## Mus musculus Membrane-associated guanylate kinase, WW and PDZ domain-containing protein 3 (Magi3) [Q9EQJ9]

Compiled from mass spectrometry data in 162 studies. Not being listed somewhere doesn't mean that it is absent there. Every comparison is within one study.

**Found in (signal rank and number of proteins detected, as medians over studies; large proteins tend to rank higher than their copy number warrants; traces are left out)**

Hepa 1-6 cells; #720 of 7800 (1 study)
colon epithelium (Mus musculus with Citrobacter rodentium); #1200 of 6300 (1 study)
colon epithelial cells; #1400 of 7300 (2 studies, 1300 to 1500)
podocytes; #1700 of 7400 (1 study)
cortical GFP-negative cells; #1600 of 4700 (1 study)
thalamus; #2500 of 8800 (1 study)
prefrontal cortex; #2100 of 6200 (3 studies, 1900 to 2600)
hepatoma cells; #2600 of 8600 (1 study)
lung; #2100 of 5800 (17 studies, middle half 1200 to 2600)
ML-1 cells; #2400 of 7000 (1 study)
heart left ventricle; #2100 of 5000 (3 studies, 1800 to 2100)
lung tumor; #2300 of 5500 (1 study)
hepatocytes; #2600 of 7100 (2 studies, 1800 to 3400)
cortical neurons; #2500 of 6700 (2 studies, 2000 to 3100)
frontal cortex; #2300 of 5400 (2 studies, 2100 to 2400)
pancreatic cancer cells; #2600 of 7100 (1 study)
intestinal epithelial cells; #2700 of 7300 (1 study)
mIMCD3 cells; #2400 of 5500 (1 study)
striatum; #2900 of 7800 (3 studies, 2100 to 4600)
forebrain; #2900 of 7600 (1 study)
embryonic fibroblasts; #2900 of 7300 (6 studies, 1900 to 5000)
cerebral cortex; #2800 of 6800 (7 studies, 1900 to 3900)
dorsal root ganglion; #3100 of 7900 (3 studies, 2100 to 3500)
neural retina; #2800 of 6200 (2 studies, 2500 to 3100)
spermatocytes; #3000 of 7000 (1 study)
retina; #2900 of 6700 (4 studies, 1600 to 3800)
sciatic nerve; #2900 of 6800 (2 studies, 2200 to 3700)
MH22a cells; #2900 of 6300 (1 study)
glomeruli; #3700 of 9700 (1 study)
cortical astrocytes; #3100 of 6500 (1 study)
cortical neurons (Mus musculus with West Nile virus); #2700 of 4800 (1 study)
lung fibroblasts; #3200 of 7100 (1 study)
primary neurons; #3700 of 9200 (1 study)
liver endothelial cells; #2600 of 4100 (1 study)
NSC-34 cells; #3300 of 6300 (1 study)
left atrium; #3100 of 5500 (1 study)
brain endothelial cells; #3300 of 6400 (2 studies, 2900 to 3700)
right atrium; #3100 of 5500 (1 study)
hippocampus; #3400 of 6500 (15 studies, middle half 2900 to 4000)
brain; #3500 of 6700 (18 studies, middle half 2900 to 4000)
liver; #3400 of 6400 (23 studies, middle half 2800 to 3900)
small cell lung cancer cells; #3300 of 5700 (1 study)
iKras PDAC cells; #3100 of 5100 (1 study)
heart; #3300 of 5700 (4 studies, 1600 to 4700)
testis; #4300 of 9500 (2 studies, 4100 to 4500)
C2C12 cells; #3500 of 6100 (2 studies, 3300 to 3600)
pancreas; #4000 of 7900 (1 study)
right ventricle; #3200 of 5100 (1 study)
small intestine; #3500 of 6000 (2 studies, 2900 to 4100)
visceral adipose tissue; #4300 of 8700 (1 study)
lung adenocarcinoma cells; #3400 of 5500 (1 study)
left ventricle; #3200 of 4900 (1 study)
nucleus accumbens; #3400 of 5400 (1 study)
NIH-3T3 cells; #3700 of 6200 (2 studies, 3200 to 4200)
B16-F10 cells; #4100 of 7400 (1 study)
hypothalamus; #4000 of 6700 (4 studies, 3300 to 4300)
spermatogonia; #3700 of 5900 (2 studies, 3000 to 4500)
LM3 cells; #3700 of 5800 (1 study)
liver sinusoidal endothelial cells; #4000 of 6500 (1 study)
brown adipose tissue; #4400 of 7900 (1 study)
subcutaneous adipose tissue; #4600 of 8700 (1 study)
round spermatids; #4300 of 7000 (1 study)
cortex; #4300 of 6700 (1 study)
spleen; #4800 of 8300 (1 study)
CD8+ T cells; #4400 of 6700 (1 study)
large intestine; #4700 of 7300 (1 study)
embryo head; #4800 of 7400 (1 study)
intestine; #5100 of 7800 (2 studies, 4700 to 5500)
colon; #5900 of 9400 (2 studies, 5600 to 6100)
kidney glomerulus; #6000 of 8800 (1 study)

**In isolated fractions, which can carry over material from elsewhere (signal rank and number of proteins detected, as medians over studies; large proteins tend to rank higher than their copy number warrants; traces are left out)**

iKras PDAC cells, RNA-bound proteins (OOPS interface); #520 of 2600 (1 study)
cerebral cortex, synaptoneurosomes; #1500 of 8600 (1 study)
embryonic stem cells, chromatin; #1700 of 7900 (1 study)
lung, nuclear extract; #1900 of 7400 (1 study)

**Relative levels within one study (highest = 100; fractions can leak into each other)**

lung 100, small intestine 55, brain 47, liver 40, down to gonadal adipose tissue 20
sciatic nerve 100, dorsal root ganglion 62, dorsal spinal cord 38, paw skin 15
fractions of neural stem cells: nucleus 100, cytosol 24, whole 19
frontal cortex 100, tectum 96, hippocampus 81, olfactory bulb 80, down to cerebellum 34

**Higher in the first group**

E15.5 vs E14 [neocortex lysate of CD-1 mice]: 1.5× (n=3)
round spermatids vs late diplotene spermatocytes [sorted male germ cells from mouse testis]: 1.5× (n=3)

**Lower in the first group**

Kras G12D induction (doxycycline 24 h) vs uninduced [RNA-crosslinked protein interface fraction (OOPS) of mouse iKras pancreatic ductal adenocarcinoma cells]: 1.6× (n=6)
Slc6a6 (TauT) knockout vs wild type [Lin-negative leukemia stem cells sorted from spleens of leukemic mice]: 1.9× (n=5)
bleomycin-induced fibrosis at day 28 vs healthy day 0 [lung tissue of mice]: 1.5× (n=4)
bleomycin vs saline, in Vcan heterozygous mice [lung tissue of mice]: 3.1× (n=3)
bleomycin (21 days) vs PBS, in wild type [lung of adult C57BL/6J mice]: 1.3× (n=3)
Erk1 R84H vs wild-type Erk1, day 3 [NIH3T3 mouse fibroblast stable clones expressing human Erk1]: 3× (n=3)
24 h 2D culture of primary hepatocytes vs whole liver [primary hepatocytes isolated from liver of adult male C57BL/6NTac mice and 2D-cultured vs liver of adult male C57BL/6NTac mice]: 1.8× (n=8)
early pachytene vs zygotene spermatocytes [sorted male germ cells from mouse testis]: 1.9× (n=3)

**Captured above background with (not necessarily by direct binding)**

astrocyte TurboID pull-down vs tdTomato control pull-down, both PBS-injected [streptavidin pull-downs of biotinylated proteins from cortex of adult mice with astrocyte-specific AAV expression]: 2.9× (n=3)
anti-gephyrin antibody 3B11 pull-down vs control IgG pull-down [pull-downs with anti-gephyrin or control binders from cortex and hippocampus lysates of adult C57BL/6J mice vs pull-downs with control IgG from cortex and hippocampus lysates of adult C57BL/6J mice]: quantified only in 3B11 antibody (n=3, technical repeats)
anti-gephyrin DARPin-hFc 27F3 pull-down vs control DARPin E3_5-hFc pull-down [pull-downs with anti-gephyrin or control binders from cortex and hippocampus lysates of adult C57BL/6J mice]: quantified only in DARPin 27F3 (n=3, technical repeats)
anti-gephyrin DARPin-hFc 27G2 pull-down vs control DARPin E3_5-hFc pull-down [pull-downs with anti-gephyrin or control binders from cortex and hippocampus lysates of adult C57BL/6J mice]: quantified only in DARPin 27G2 (n=3, technical repeats)
PSD95 turboID vs cytosolic turboID [streptavidin pull-downs of biotinylated proteins from mouse cortical neurons]: 2.7× (n=2)
PSD95 intrabody-TurboID vs control TurboID, wild-type mice, 1 month [biotinylated proteins captured from hippocampal CA1 pyramidal neurons of mice]: 2.8× (n=4)
PSD95 intrabody-TurboID vs control TurboID, AppNL-G-F mice, 1 month [biotinylated proteins captured from hippocampal CA1 pyramidal neurons of mice]: 3.1× (n=4)
PSD95 intrabody-TurboID vs control TurboID, wild-type mice, 6 months [biotinylated proteins captured from hippocampal CA1 pyramidal neurons of mice]: 2.5× (n=4)
PSD95-TurboID in stratum oriens vs control TurboID [biotinylated proteins captured from hippocampal CA1 of mice]: 2.6× (n=4)
PSD95-TurboID in stratum radiatum vs control TurboID [biotinylated proteins captured from hippocampal CA1 of mice]: 3.2× (n=4)
cilia-targeted BioID2 vs BioID2 alone, both wild type [streptavidin pull-downs from biotin-labelled mouse IMCD3 cells]: 2.7× (n=6, technical repeats)
CLOCK pull-down vs IgG control, ZT7 [chromatin immunoprecipitates from formaldehyde-crosslinked liver of C57BL/6N mice]: quantified only in CLOCK ZT7 (n=4)
BMAL1 pull-down vs IgG control, ZT4 [chromatin immunoprecipitates from formaldehyde-crosslinked lung of C57BL/6N mice]: 2.9× (n=3)
CLOCK pull-down vs IgG control, ZT4 [chromatin immunoprecipitates from formaldehyde-crosslinked lung of C57BL/6N mice]: 6.2× (n=3)
BMAL1 pull-down vs IgG control, ZT7 [chromatin immunoprecipitates from formaldehyde-crosslinked lung of C57BL/6N mice]: 2.5× (n=3)
CLOCK pull-down vs IgG control, ZT7 [chromatin immunoprecipitates from formaldehyde-crosslinked lung of C57BL/6N mice]: 3.3× (n=3)
Advillin-Cre TurboID vs Cre-negative control, both given biotin water [streptavidin pull-downs from plantar paw skin of adult mice fed biotin water]: quantified only in TurboID peripheral terminals (n=9)
PSD-targeted TurboID vs no TurboID [streptavidin pull-downs from somatosensory cortex of Tlx3-Cre mice (layer 5 IT neurons)]: quantified only in Tlx3 PSD (n=2)
PSD-targeted TurboID vs cytoplasmic TurboID [streptavidin pull-downs from somatosensory cortex of Tlx3-Cre mice (layer 5 IT neurons)]: 2.6× (n=3)
PSD-targeted TurboID vs no TurboID [streptavidin pull-downs from somatosensory cortex of Sim1-Cre mice (layer 5 PT neurons)]: quantified only in Sim1 PSD (n=2)
PSD-targeted TurboID vs cytoplasmic TurboID [streptavidin pull-downs from somatosensory cortex of Sim1-Cre mice (layer 5 PT neurons)]: 2.6× (n=3)
Anxa1-Cre APEX2 pull-down vs Cre-negative control, Lrrk2 G2019S vehicle [streptavidin pull-downs of APEX2-biotinylated proteins from the substantia nigra pars compacta of adult mice with Anxa1-Cre-targeted dopamine neurons]: 5.1× (n=3)

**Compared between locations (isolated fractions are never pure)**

cerebellum vs frontal cortex [Mus musculus]: 2.8× lower (n=8)
GFP-positive interneurons vs GFP-negative cells, both sham [Mus musculus]: 3.1× lower (n=6)
dorsal spinal cord vs dorsal root ganglia [Mus musculus]: 1.6× lower (n=6)
kidney vs brain [Mus musculus]: 1.7× lower (n=2)
kidney vs liver, ZT4 [Mus musculus nuclear extract]: 3.4× lower (n=3)
kidney vs liver, ZT7 [Mus musculus nuclear extract]: 3× lower (n=3)
lung vs liver, ZT7 [Mus musculus nuclear extract]: 2.9× higher (n=3)
lung vs liver, ZT10 [Mus musculus nuclear extract]: 5.8× higher (n=3)
nucleus vs whole cell input [mouse neural stem cells]: 5.2× higher (n=4)
nucleus vs cytosol [mouse neural stem cells]: 4.1× higher (n=4)

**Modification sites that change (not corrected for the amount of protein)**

S1232 phosphorylation (Q9EQJ9): HBSS starvation (1 h) vs fed DMEM, in ULK1-re-expressing cells [ULK1/ULK2 double knockout mouse embryonic fibroblasts]: 2.1× higher (n=5)
S1255 and/or S1257 phosphorylation (Q9EQJ9): Fgfr2 lacking exon 18 overexpression vs GFP [mouse NMuMG mammary epithelial cells stably expressing the indicated construct]: 2.1× lower (n=4)
S227 phosphorylation (Q9EQJ9): TrkC D240A;D242A knock-in vs wild type [hippocampus of 4-week-old mice]: 1.4× higher (n=4)
S237 phosphorylation (Q9EQJ9): 32 °C vs 37 °C, both in 350 mOsm/l medium [quiescent primary lung fibroblasts from mice, grown to confluence in culture]: 1.6× higher (n=2)
S574 phosphorylation (Q9EQJ9): 24 h of epiblast-like cell induction vs untreated [mouse embryonic stem cells (E14TG2a) differentiated towards epiblast-like cells]: 5.7× lower (n=4)
S598 phosphorylation (Q9EQJ9): HBSS starvation (1 h) vs fed DMEM, in ULK1-re-expressing cells [ULK1/ULK2 double knockout mouse embryonic fibroblasts]: 1.8× higher (n=5)
S702 phosphorylation (Q9EQJ9): Fgfr2 lacking exon 18 overexpression vs GFP [mouse NMuMG mammary epithelial cells stably expressing the indicated construct]: 1.7× lower (n=4)
S702 phosphorylation (Q9EQJ9): Fgfr2 lacking exon 18 vs full-length Fgfr2 [mouse NMuMG mammary epithelial cells stably expressing the indicated construct]: 1.7× lower (n=4)
S833 phosphorylation (Q9EQJ9): Fgfr2 lacking exon 18 overexpression vs GFP [mouse NMuMG mammary epithelial cells stably expressing the indicated construct]: 1.8× lower (n=4)
S833 phosphorylation (Q9EQJ9): Fgfr2 lacking exon 18 vs full-length Fgfr2 [mouse NMuMG mammary epithelial cells stably expressing the indicated construct]: 1.5× lower (n=4)
S954 phosphorylation (Q9EQJ9): Fgfr2 lacking exon 18 overexpression vs GFP [mouse NMuMG mammary epithelial cells stably expressing the indicated construct]: 1.5× lower (n=4)
S992 phosphorylation (Q9EQJ9): TrkC D240A;D242A knock-in vs wild type [cortex of 4-6 week-old mice]: 1.4× lower (n=4)
Y356 phosphotyrosine (Q9EQJ9): Fgfr2 lacking exon 18 vs full-length Fgfr2 [mouse NMuMG mammary epithelial cells stably expressing the indicated construct]: 7.7× lower (n=3)
Y718 phosphotyrosine (Q9EQJ9): Fgfr2 lacking exon 18 vs full-length Fgfr2 [mouse NMuMG mammary epithelial cells stably expressing the indicated construct]: 2.4× lower (n=3)